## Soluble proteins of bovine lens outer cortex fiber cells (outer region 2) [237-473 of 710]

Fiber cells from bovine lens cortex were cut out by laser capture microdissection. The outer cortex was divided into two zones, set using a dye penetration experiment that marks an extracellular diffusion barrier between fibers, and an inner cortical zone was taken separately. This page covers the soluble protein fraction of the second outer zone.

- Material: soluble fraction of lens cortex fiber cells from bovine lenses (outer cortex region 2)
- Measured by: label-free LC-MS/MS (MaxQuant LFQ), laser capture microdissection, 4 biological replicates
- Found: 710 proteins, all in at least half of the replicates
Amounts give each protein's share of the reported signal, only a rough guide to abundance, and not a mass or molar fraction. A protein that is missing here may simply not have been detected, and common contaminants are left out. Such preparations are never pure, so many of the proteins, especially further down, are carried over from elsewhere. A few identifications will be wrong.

- NME2, Nucleoside diphosphate kinase B [Q3T0Q4] — 23 ppm, known location: cytoplasm and cell projection
- NAP1L1, Nucleosome assembly protein 1-like 1 [A6H767] — 22 ppm, known location: nucleus and melanosome
- NDUFA11, NADH dehydrogenase [ubiquinone] 1 alpha subcomplex subunit 11 [Q8HXG6] — 22 ppm, known location: mitochondrion
- TXNL1, Thioredoxin like 1 [A0A3Q1ME81] — 22 ppm
- ARF3/ARF1, ADP-ribosylation factor 3 [Q5E9I6] — 22 ppm, known location: Golgi and cytoplasm
- TAGLN2, Transgelin-2 [Q5E9F5] — 22 ppm
- KPNA4, Importin subunit alpha [A0A3S5ZPE0] — 22 ppm
- DDB1, DNA damage-binding protein 1 [A1A4K3] — 21 ppm, known location: cytoplasm and nucleus
- HOPX, Homeodomain-only protein [Q8MJD5] — 21 ppm, known location: nucleus and cytoplasm
- CDC42, Cell division control protein 42 homolog [Q2KJ93] — 21 ppm, known location: cell membrane and midbody
- RAD23A, UV excision repair protein RAD23 homolog A [A3KMV2] — 20 ppm, known location: nucleus
- UBE2N, Ubiquitin-conjugating enzyme E2 N [Q0P5K3] — 20 ppm
- CAPZA1, F-actin-capping protein subunit alpha-1 [A4FUA8] — 20 ppm, known location: cytoplasm and cytoskeleton
- PYCR3, Pyrroline-5-carboxylate reductase 3 [Q58D08] — 20 ppm, known location: cytoplasm
- LOC100295687, Glutathione transferase [F1MUX5] — 20 ppm
- CTTN, Cortactin [Q1RMR3] — 20 ppm
- CDV3, Uncharacterized protein [E1BEM3] — 19 ppm
- PIN1, Peptidyl-prolyl cis-trans isomerase NIMA-interacting 1 [Q5BIN5] — 19 ppm, known location: nucleus and cytoplasm
- LEKR1, Leucine, glutamate and lysine rich 1 [F1MWT4] — 19 ppm, seen in 3 of 4
- CTNNB1, Catenin beta-1 [Q0VCX4] — 19 ppm, known location: cytoplasm and nucleus
- CCT4, T-complex protein 1 subunit delta [Q2T9X2] — 19 ppm, known location: cytoplasm and melanosome
- QDPR, Dihydropteridine reductase [Q3T0Z7] — 18 ppm
- ARVCF, ARVCF delta catenin family member [A0A3Q1LH28] — 18 ppm
- TUBB2A, Tubulin beta chain [E1BJB1] — 18 ppm
- KIF5C, Kinesin-like protein [F6RAG5] — 17 ppm
- DYNC1H1, Dynein cytoplasmic 1 heavy chain 1 [A0A3Q1NEU9] — 17 ppm
- PSMA4, Proteasome subunit alpha type-4 [Q3ZCK9] — 17 ppm, known location: cytoplasm and nucleus
- UBE2D3, Ubiquitin-conjugating enzyme E2 D3 [Q3ZCF7] — 17 ppm, known location: cell membrane and endosome membrane
- TMF1, TATA element modulatory factor 1 [F1MUW6] — 17 ppm, seen in 2 of 4
- CZIB, CXXC motif containing zinc binding protein [Q32P66] — 16 ppm
- PSMB6, Proteasome subunit beta type-6 [Q3MHN0] — 16 ppm, known location: cytoplasm and nucleus
- PGD, 6-phosphogluconate dehydrogenase, decarboxylating [A0A3S5ZPM3] — 16 ppm
- OTUB1, Ubiquitin thioesterase [Q3T0Y1] — 16 ppm
- IPO7, Importin 7 [E1BGE5] — 15 ppm
- DDAH2, Putative hydrolase DDAH2 [Q3SX44] — 15 ppm, known location: cytoplasm and mitochondrion
- NSFL1C, NSFL1 cofactor p47 [Q3SZC4] — 15 ppm, known location: nucleus and Golgi
- EIF2S1, Eukaryotic translation initiation factor 2 subunit 1 [P68102] — 15 ppm, known location: cytoplasm and stress granule
- SYNPO, Synaptopodin [E1BA93] — 15 ppm, seen in 3 of 4
- RPS25, Small ribosomal subunit protein eS25 [Q56JX5] — 15 ppm, seen in 3 of 4, known location: cytoplasm
- PSMD6, 26S proteasome non-ATPase regulatory subunit 6 [Q3T0B2] — 15 ppm
- CCT3, T-complex protein 1 subunit gamma [Q3T0K2] — 15 ppm, known location: cytoplasm
- PRKAR1A, cAMP-dependent protein kinase type I-alpha regulatory subunit [P00514] — 15 ppm, known location: cell membrane
- GSTA4, Glutathione S-transferase A4 [Q5E9G0] — 14 ppm, known location: cytoplasm
- LOC115945178, Histone H4 [A0A3Q1MDT7] — 14 ppm
- HAGH, Hydroxyacylglutathione hydrolase, mitochondrial [Q3B7M2] — 14 ppm, seen in 3 of 4, known location: mitochondrion and cytoplasm
- MAP7, Microtubule associated protein 7 [A0A3Q1NCT6] — 14 ppm
- TJP1, Tight junction protein 1 [F1N2D3] — 14 ppm
- PSMA3, Proteasome subunit alpha type-3 [Q58DU5] — 14 ppm, known location: cytoplasm and nucleus
- PSMA5, Proteasome subunit alpha type-5 [Q5E987] — 14 ppm, known location: cytoplasm and nucleus
- CHMP4B, CHMP4B protein [Q08E32] — 14 ppm
- CTNNA1, Catenin alpha-1 [Q3MHM6] — 14 ppm, known location: cytoplasm and cytoskeleton
- EIF5, Eukaryotic translation initiation factor 5 [F1N0F7] — 14 ppm
- CNDP2, Cytosolic non-specific dipeptidase [Q3ZC84] — 14 ppm, known location: cytoplasm
- CTNNA2, Alpha N-catenin [G3N2U8] — 14 ppm
- MT2A/MT1A/MT1, Metallothionein-2 [P68301] — 13 ppm
- CAPZB, F-actin-capping protein subunit beta [P79136] — 13 ppm, known location: cytoplasm and cytoskeleton
- CSE1L, Exportin-2 [A5D785] — 13 ppm, known location: cytoplasm and nucleus
- TOM1, Target of myb1 membrane trafficking protein [A0A3Q1MAL1] — 13 ppm
- PTPA, Serine/threonine-protein phosphatase 2A activator [Q2KJ44] — 13 ppm, known location: cytoplasm and nucleus
- PSMB4, Proteasome subunit beta type-4 [Q3T108] — 12 ppm, known location: cytoplasm and nucleus
- PLS3, Plastin-3 [A7E3Q8] — 12 ppm, known location: cytoplasm
- PRDX4, Peroxiredoxin-4 [Q9BGI2] — 12 ppm, known location: cytoplasm and endoplasmic reticulum
- FLNB, Filamin B [E1BKX7] — 12 ppm
- PRPS1, Ribose-phosphate pyrophosphokinase 1 [Q2HJ58] — 12 ppm
- GJA3, Gap junction alpha-3 protein [P41987] — 12 ppm, known location: cell membrane and cell junction
- ACTR2, Actin-related protein 2 [A7MB62] — 12 ppm, known location: cytoplasm and cytoskeleton
- S100B, Protein S100-B [P02638] — 12 ppm, known location: cytoplasm and nucleus
- FAH, Fumarylacetoacetase [A5PKH3] — 12 ppm
- UCHL3, Ubiquitin carboxyl-terminal hydrolase isozyme L3 [Q2TBG8] — 12 ppm, known location: cytoplasm
- LIM2, Lens fiber membrane intrinsic protein [P20274] — 12 ppm, known location: membrane
- NXN, Nucleoredoxin [A6QLU8] — 11 ppm, known location: cytoplasm and cytosol
- PFN2, Profilin-2 [Q09430] — 11 ppm, known location: cytoplasm and cytoskeleton
- ARPC1A, Actin-related protein 2/3 complex subunit 1A [Q1JP79] — 11 ppm, seen in 3 of 4, known location: cytoplasm and cytoskeleton
- TCEB2, Transcription elongation factor B (SIII), polypeptide 2 (18kDa, elongin B) [Q3SZ32] — 11 ppm
- VBP1, Prefoldin subunit 3 [Q2TBX2] — 11 ppm, known location: cytoplasm and nucleus
- PSMC3, Proteasome 26S subunit, ATPase 3 [F1MWE0] — 11 ppm
- SERPINB6, Serpin B6 [O02739] — 11 ppm, known location: cytoplasm
- DARS1, Aspartate--tRNA ligase, cytoplasmic [Q3SYZ4] — 11 ppm, known location: cytoplasm
- PGM3, Phosphoacetylglucosamine mutase [A0A3Q1LP83] — 11 ppm
- PSMA6, Proteasome subunit alpha type-6 [Q2YDE4] — 11 ppm, seen in 3 of 4, known location: cytoplasm and nucleus
- HNRNPK, Heterogeneous nuclear ribonucleoprotein K [Q3T0D0] — 11 ppm, known location: cytoplasm and nucleus
- MYH9, Myosin heavy chain 9 [F1MQ37] — 11 ppm
- PHPT1, 14 kDa phosphohistidine phosphatase [Q32PA4] — 11 ppm, known location: cytoplasm
- TFG, TFG protein [Q3SX36] — 10 ppm
- ACTR1A, Actin related protein 1A [F2Z4F0] — 10 ppm
- ERP29, Endoplasmic reticulum resident protein 29 [P81623] — 10 ppm, known location: endoplasmic reticulum and melanosome
- PSMB1, Proteasome subunit beta type-1 [Q2TBX6] — 10 ppm, known location: cytoplasm and nucleus
- CLTB, Clathrin light chain B [P04975] — 10 ppm, known location: cytoplasmic vesicle membrane and membrane
- DNAJA1, DnaJ homolog subfamily A member 1 [Q5E954] — 9.9 ppm, known location: membrane and cytoplasm
- PSMA2, Proteasome subunit alpha type-2 [Q3T0Y5] — 9.9 ppm, known location: cytoplasm and nucleus
- EIF4H, Eukaryotic translation initiation factor 4H [Q1JPH6] — 9.6 ppm, known location: cytoplasm and perinuclear region
- SH3GLB2, Endophilin-B2 [Q08DK5] — 9.3 ppm, known location: cytoplasm
- RAC1/RAC2, Ras-related C3 botulinum toxin substrate 1 [P62998] — 9.3 ppm, known location: cell membrane and melanosome
- BLVRB, Flavin reductase (NADPH) [P52556] — 9.3 ppm, known location: cytoplasm
- UBR4, Ubiquitin protein ligase E3 component n-recognin 4 [E1BHT5] — 9.2 ppm
- ETF1, Eukaryotic peptide chain release factor subunit 1 [Q0VCX5] — 9.1 ppm, known location: cytoplasm
- TARS1, Threonine--tRNA ligase 1, cytoplasmic [Q3ZBV8] — 9.1 ppm, known location: cytoplasm
- RPSA, Small ribosomal subunit protein uS2 [P26452] — 9.1 ppm, known location: cell membrane and cytoplasm
- CYRIB, CYFIP-related Rac1 interactor B [Q2KJI3] — 9 ppm, known location: membrane and mitochondrion
- EEF1B, Elongation factor 1-beta [Q5E983] — 8.9 ppm
- CPNE3, CPNE3 protein [A5PJY9] — 8.9 ppm
- DMTN, Dematin [Q08DM1] — 8.9 ppm, known location: cytoplasm and cytosol
- GNB1, Guanine nucleotide-binding protein G(I)/G(S)/G(T) subunit beta-1 [P62871] — 8.8 ppm, seen in 3 of 4
- ACTR3, Actin-related protein 3 [P61157] — 8.8 ppm, known location: cytoplasm and cytoskeleton
- RPS2, Small ribosomal subunit protein uS5 [O18789] — 8.8 ppm, known location: cytoplasm and nucleus
- EPPK1, Uncharacterized protein [A0A3Q1LMV9] — 8.7 ppm
- CCT7, T-complex protein 1 subunit eta [Q2NKZ1] — 8.6 ppm, known location: cytoplasm
- MEMO1, Protein MEMO1 [Q2HJH7] — 8.6 ppm
- GART, Trifunctional purine biosynthetic protein adenosine-3 [Q59A32] — 8.6 ppm
- MAPK1, Mitogen-activated protein kinase 1 [P46196] — 8.4 ppm, known location: nucleus and cytoplasm
- VAT1, Vesicle amine transport 1 [F1MUP9] — 8.4 ppm
- HDHD2, Haloacid dehalogenase-like hydrolase domain-containing protein 2 [Q3ZCH9] — 8.4 ppm
- PFDN1, Prefoldin subunit 1 [Q3SZE2] — 8.3 ppm
- PFDN5, Prefoldin subunit 5 [Q8HYI9] — 8.2 ppm, known location: nucleus
- SARS1, Serine--tRNA ligase, cytoplasmic [Q9GMB8] — 8.2 ppm, known location: cytoplasm and nucleus
- H2BC12, Histone H2B type 1 [P62808] — 8.2 ppm, known location: nucleus and chromosome
- PSMD2, 26S proteasome non-ATPase regulatory subunit 2 [P56701] — 8.1 ppm
- CALD1, Non-muscle caldesmon [A0A3Q1LTX4] — 7.7 ppm
- PSMB7, Proteasome subunit beta type-7 [Q2TBP0] — 7.7 ppm, known location: cytoplasm and nucleus
- H3-3A/H3-5, Histone H3.3 [Q5E9F8] — 7.6 ppm, known location: nucleus and chromosome
- PCBP2, Poly(rC) binding protein 2 [A0A3Q1LX34] — 7.6 ppm
- UGP2, UTP--glucose-1-phosphate uridylyltransferase [Q07130] — 7.5 ppm, known location: cytoplasm
- EIF3L, Eukaryotic translation initiation factor 3 subunit L [Q3ZCK1] — 7.5 ppm, known location: cytoplasm
- RSU1, Ras suppressor protein 1 [Q5E9C0] — 7.5 ppm
- PACSIN2, Protein kinase C and casein kinase substrate in neurons 2 [Q1RMR9] — 7.5 ppm
- GRB2, Growth factor receptor-bound protein 2 [Q3T0F9] — 7.4 ppm
- KLC1, Kinesin light chain [A6H7H2] — 7.4 ppm
- PPID, Peptidyl-prolyl cis-trans isomerase D [P26882] — 7.4 ppm, known location: cytoplasm and nucleus
- UPP1, Uridine phosphorylase [F1N0Y0] — 7.4 ppm
- FDPS, Farnesyl pyrophosphate synthase [Q8WMY2] — 7.2 ppm, known location: cytoplasm
- ADSS1, Adenylosuccinate synthetase isozyme 1 [A5PJR4] — 7.2 ppm, known location: cytoplasm
- TBCE, Tubulin-specific chaperone E [Q32KS0] — 7.2 ppm, known location: cytoplasm and cytoskeleton
- ISOC1, Isochorismatase domain-containing protein 1 [A6QLY4] — 7.2 ppm
- PABPC1, Polyadenylate-binding protein 1 [P61286] — 7.1 ppm, known location: cytoplasm and stress granule
- A0A3Q1LFQ2, Uncharacterized protein — 7.1 ppm
- PFDN6, Prefoldin subunit 6 [Q17Q89] — 7.1 ppm
- SKP1, S-phase kinase-associated protein 1 [Q3ZCF3] — 7 ppm
- PPP2CA/PPP2CB, Serine/threonine-protein phosphatase 2A catalytic subunit alpha isoform [P67774] — 6.9 ppm, seen in 3 of 4, known location: cytoplasm and nucleus
- ADPRHL1, Inactive ADP-ribosyltransferase ARH2 [Q3ZBM1] — 6.8 ppm, known location: cytoplasm and myofibril
- ATP5F1B, ATP synthase F(1) complex catalytic subunit beta, mitochondrial [P00829] — 6.8 ppm, known location: mitochondrion
- SH3BGRL3, SH3 domain-binding glutamic acid-rich-like protein 3 [Q3ZCL8] — 6.7 ppm, seen in 3 of 4, known location: cytoplasm and cytosol
- EIF1AX, Eukaryotic translation initiation factor 4C [Q32LC3] — 6.7 ppm
- EIF3H, Eukaryotic translation initiation factor 3 subunit H [Q56JZ5] — 6.6 ppm, known location: cytoplasm
- NAMPT, Nicotinamide phosphoribosyltransferase [A0A3Q1M241] — 6.5 ppm
- PYGB, Glycogen phosphorylase, brain form [Q3B7M9] — 6.5 ppm
- PSMD1, 26S proteasome non-ATPase regulatory subunit 1 [A7MBA2] — 6.5 ppm
- PSMD13, 26S proteasome non-ATPase regulatory subunit 13 [Q5E964] — 6.5 ppm
- TLN1, Talin 1 [A0A3Q1MLQ7] — 6.4 ppm
- USP14, Ubiquitin carboxyl-terminal hydrolase 14 [Q0IIF7] — 6.4 ppm, known location: cytoplasm and cell membrane
- A0A3Q1M115, Uncharacterized protein — 6.3 ppm
- DNAJA2, DnaJ homolog subfamily A member 2 [Q2HJ94] — 6 ppm, known location: membrane
- TNPO2, Transportin 2 [F1MBJ7] — 6 ppm
- SMYD5, SMYD family member 5 [A0A3S5ZPV5] — 5.8 ppm
- MYL6, Myosin light polypeptide 6 [P60661] — 5.8 ppm
- SPR, Sepiapterin reductase [Q17QK8] — 5.8 ppm, known location: cytoplasm
- GSPT1, G1 to S phase transition 1 [F6Q087] — 5.7 ppm
- PSMD3, 26S proteasome non-ATPase regulatory subunit 3 [Q2KJ46] — 5.7 ppm
- ENSA, Alpha-endosulfine [P68210] — 5.7 ppm, seen in 3 of 4, known location: cytoplasm
- PSMB5, Proteasome subunit beta type-5 [Q32KL2] — 5.7 ppm, known location: cytoplasm and nucleus
- LYPLA1, Acyl-protein thioesterase 1 [Q3MHR0] — 5.6 ppm, known location: cytoplasm and cell membrane
- RBBP7/RBBP4, Histone-binding protein RBBP7 [Q3SWX8] — 5.6 ppm, known location: nucleus
- ALDH9A1, 4-trimethylaminobutyraldehyde dehydrogenase [Q2KJH9] — 5.6 ppm, known location: cytoplasm and cytosol
- PITHD1, MGC159500 protein [A5PK88] — 5.6 ppm
- PSMA7, Proteasome subunit alpha type-7 [Q3ZBG0] — 5.6 ppm, known location: cytoplasm and nucleus
- RPS12, Small ribosomal subunit protein eS12 [Q76I81] — 5.6 ppm, seen in 3 of 4, known location: nucleus and nucleolus
- IDI1, Isopentenyl-diphosphate Delta-isomerase 1 [Q1LZ95] — 5.5 ppm, known location: peroxisome
- SMCO3, Single-pass membrane protein with coiled-coil domains 3 [E1BAP9] — 5.5 ppm
- PSMC2, 26S proteasome regulatory subunit 7 [Q5E9F9] — 5.5 ppm, known location: cytoplasm and nucleus
- SYNE2, Spectrin repeat containing nuclear envelope protein 2 [F1MF78] — 5.5 ppm, seen in 2 of 4
- PSMA1, Proteasome subunit alpha type-1 [Q3T0X5] — 5.5 ppm, known location: cytoplasm and nucleus
- CWF19L1, CWF19 like cell cycle control factor 1 [E1BG07] — 5.4 ppm
- PSMC6, 26S proteasome regulatory subunit 10B [Q2KIW6] — 5.3 ppm, known location: cytoplasm and nucleus
- RTRAF, RNA transcription, translation and transport factor protein [Q3T0S7] — 5.3 ppm
- DDX19A, ATP-dependent RNA helicase DDX19A [Q3ZBV2] — 5.3 ppm, known location: cytoplasm and nucleus
- RAP1B/RAP1A, Ras-related protein Rap-1b [P61223] — 5.2 ppm, known location: cell membrane and cytoplasm
- SEC14L2, SEC14-like protein 2 [P58875] — 5.2 ppm, known location: cytoplasm and nucleus
- HSBP1, Heat shock factor-binding protein 1 [Q3ZC22] — 5.1 ppm, known location: nucleus
- CRIP2, Cysteine-rich protein 2 [Q0VFX8] — 5.1 ppm
- SUMO2, Small ubiquitin-related modifier 2 [P61955] — 5.1 ppm, seen in 3 of 4, known location: nucleus and pml body
- NT5DC2, 5-nucleotidase domain containing 2 [E1BNI8] — 5 ppm
- CALR, Calreticulin [P52193] — 5 ppm, known location: endoplasmic reticulum and cytoplasm
- SYNCRIP, Synaptotagmin binding cytoplasmic RNA interacting protein [F1MCT8] — 5 ppm
- MDH1, Malate dehydrogenase, cytoplasmic [Q3T145] — 5 ppm, known location: cytoplasm and cytosol
- EIF3K, Eukaryotic translation initiation factor 3 subunit K [Q3T0V3] — 5 ppm, known location: nucleus and cytoplasm
- ATP6V1A, V-type proton ATPase catalytic subunit A [P31404] — 4.9 ppm, known location: cytoplasm and cytosol
- ARF4, ADP-ribosylation factor 4 [Q3SZF2] — 4.9 ppm, known location: Golgi and membrane
- RAB1B, Ras-related protein Rab-1B [Q2HJH2] — 4.9 ppm, known location: cytoplasm and membrane
- BIRC7, Baculoviral IAP repeat containing 7 [E1BB31] — 4.8 ppm, seen in 3 of 4
- TALDO1, Transaldolase [Q2TBL6] — 4.8 ppm, known location: cytoplasm
- ATP5F1A, ATP synthase F(1) complex subunit alpha, mitochondrial [P19483] — 4.8 ppm, known location: mitochondrion and cell membrane
- CUTA, Protein CutA [P69678] — 4.8 ppm
- RPL4, Large ribosomal subunit protein uL4 [Q58DW0] — 4.7 ppm, seen in 3 of 4, known location: cytoplasm
- XPO1, Exportin 1 [E1BE98] — 4.7 ppm
- STUB1, STIP1 homology and U-box containing protein 1 [E1B7G3] — 4.7 ppm
- PSMD12, 26S proteasome non-ATPase regulatory subunit 12 [Q2KJ25] — 4.7 ppm
- PDLIM4, PDZ and LIM domain protein 4 [Q3T005] — 4.7 ppm, known location: cytoplasm and cytoskeleton
- RAD23B, UV excision repair protein RAD23 homolog B [Q29RK4] — 4.7 ppm, known location: nucleus and cytoplasm
- GLTP, Glycolipid transfer protein [P68265] — 4.6 ppm, known location: cytoplasm
- CBR1, Carbonyl reductase [NADPH] 1 [Q3SZD7] — 4.5 ppm, known location: cytoplasm
- PSAT1, Phosphoserine aminotransferase [A0A3S5ZPF7] — 4.5 ppm
- RPL5, Large ribosomal subunit protein uL18 [Q58DW5] — 4.4 ppm, seen in 3 of 4, known location: cytoplasm and nucleus
- HSDL1, Inactive hydroxysteroid dehydrogenase-like protein 1 [A5PJF6] — 4.4 ppm, known location: mitochondrion
- RPL7, Large ribosomal subunit protein uL30 [Q58DT1] — 4.4 ppm, known location: cytoplasm
- KPNA6, Importin subunit alpha-7 [Q0V7M0] — 4.4 ppm
- PPP1CB/PPP1CC/PPP1CA, Serine/threonine-protein phosphatase PP1-beta catalytic subunit [Q3SWW9] — 4.3 ppm, known location: cytoplasm and nucleus
- MYO1B, MYO1B protein [A6QLD6] — 4.2 ppm
- HNRNPH1, Heterogeneous nuclear ribonucleoprotein H1 [A0A3Q1MIM4] — 4.2 ppm
- A0A3Q1N173, Uncharacterized protein — 4.2 ppm
- EIF3D, Eukaryotic translation initiation factor 3 subunit D [Q3T122] — 4.1 ppm, seen in 3 of 4, known location: cytoplasm
- CADM1, Cell adhesion molecule 1 [Q2TBL2] — 4.1 ppm
- TIPRL, TIP41-like protein [A0A3Q1MI24] — 4.1 ppm
- COPS4, COP9 signalosome complex subunit 4 [Q3SZA0] — 4 ppm, known location: cytoplasm and nucleus
- DDT, D-dopachrome decarboxylase [A5PK65] — 4 ppm, known location: cytoplasm
- DCTN2, Dynactin subunit 2 [Q3ZCF0] — 3.9 ppm, known location: cytoplasm and cytoskeleton
- STRAP, Serine-threonine kinase receptor-associated protein [Q5E959] — 3.9 ppm, seen in 3 of 4, known location: cytoplasm and nucleus
- STMN2, Stathmin [F1N1C2] — 3.9 ppm, seen in 3 of 4
- ARPC2, Actin-related protein 2/3 complex subunit 2 [Q3MHR7] — 3.9 ppm, known location: cytoplasm and cytoskeleton
- PAFAH1B2P68402, Platelet-activating factor acetylhydrolase IB subunit alpha2 [P68401] — 3.9 ppm, known location: cytoplasm
- EIF3E, Eukaryotic translation initiation factor 3 subunit E [Q3T102] — 3.8 ppm, known location: cytoplasm and nucleus
- PPIB, Peptidyl-prolyl cis-trans isomerase B [P80311] — 3.8 ppm, known location: endoplasmic reticulum and melanosome
- CMPK1, UMP-CMP kinase [Q2KIW9] — 3.8 ppm, known location: nucleus and cytoplasm
- SEPTIN7, Septin-7 [Q6Q137] — 3.8 ppm, seen in 3 of 4, known location: cytoplasm and chromosome
- PSMB3, Proteasome subunit beta type-3 [P33672] — 3.7 ppm, known location: cytoplasm and nucleus
- HSPH1, Heat shock protein 105 kDa [Q0IIM3] — 3.7 ppm, known location: cytoplasm
- FLOT1, Flotillin-1 [Q08DN8] — 3.7 ppm, known location: cell membrane and endosome
- VAT1L, Vesicle amine transport 1 like [Q29RL6] — 3.7 ppm
- RANBP1, Ran-specific GTPase-activating protein [Q3T0M7] — 3.7 ppm
- COPS5, COP9 signalosome subunit 5 [F1MBP8] — 3.7 ppm
- RPL3, Large ribosomal subunit protein uL3 [P39872] — 3.6 ppm, known location: nucleus and nucleolus
- OLA1, Obg-like ATPase 1 [Q2HJ33] — 3.6 ppm, known location: cytoplasm and nucleus
- FASN, Fatty acid synthase [Q71SP7] — 3.6 ppm, seen in 3 of 4, known location: cytoplasm and melanosome
- HSP90B1, Endoplasmin [Q95M18] — 3.6 ppm, known location: endoplasmic reticulum and sarcoplasmic reticulum lumen
- LSAMP, Uncharacterized protein [A0A3Q1MYV4] — 3.5 ppm
- PDIA4, Protein disulfide-isomerase A4 [Q29RV1] — 3.5 ppm, known location: endoplasmic reticulum and melanosome
- EIF3J, Eukaryotic translation initiation factor 3 subunit J [Q0VCU8] — 3.5 ppm, known location: cytoplasm
- PSMD7, 26S proteasome non-ATPase regulatory subunit 7 [Q3ZBD0] — 3.4 ppm
- AP2A2, AP-2 complex subunit alpha-2 [Q0VCK5] — 3.4 ppm, known location: cell membrane and membrane